**Canis lupus GNB2 G protein subunit beta 2**

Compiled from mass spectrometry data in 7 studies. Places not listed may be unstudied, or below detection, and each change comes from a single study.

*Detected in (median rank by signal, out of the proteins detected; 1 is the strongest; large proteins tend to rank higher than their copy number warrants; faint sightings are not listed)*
- mammary tumor: #180 of 2000 (1 study)
- endothelial colony-forming cells: #650 of 7200 (1 study)
- SI-6 cells (Canis lupus familiaris with Influenza A virus): #730 of 1300 (1 study)
- MDCK cells (Canis lupus familiaris with Influenza A virus): #800 of 1300 (1 study)

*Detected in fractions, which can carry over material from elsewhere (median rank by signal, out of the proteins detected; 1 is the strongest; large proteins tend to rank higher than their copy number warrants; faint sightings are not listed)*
- MDCK cells, extracellular vesicles: #70 of 570 (1 study)
- cerebrospinal fluid, extracellular vesicles: #200 of 1300 (1 study)

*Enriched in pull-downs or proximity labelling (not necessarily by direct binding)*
- claudin 11 pull-down vs GFP alone, in anti-GFP pull-downs from MDCK-C7 cells expressing tagged human claudins or GFP: 2.9x (n=4)
- claudin 18.1 pull-down vs GFP alone, in anti-GFP pull-downs from MDCK-C7 cells expressing tagged human claudins or GFP: 2.3x (n=4)
- Pals1-APEX2-EGFP (0 min) vs NES-APEX2 control, in streptavidin pull-downs of APEX2 proximity-labelled proteins from MDCK-II cells: 2.1x (n=4)

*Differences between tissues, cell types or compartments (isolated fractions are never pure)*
- SEC fraction 3 (EV-enriched) vs intact CSF, in pooled cerebrospinal fluid from dogs: quantified only in SEC fraction 3 (n=3)
- SEC fraction 3 vs SEC fraction 4, in pooled cerebrospinal fluid from dogs: 16x higher (n=3)
- SEC fraction 3 vs SEC fraction 5, in pooled cerebrospinal fluid from dogs: quantified only in SEC fraction 3 (n=3)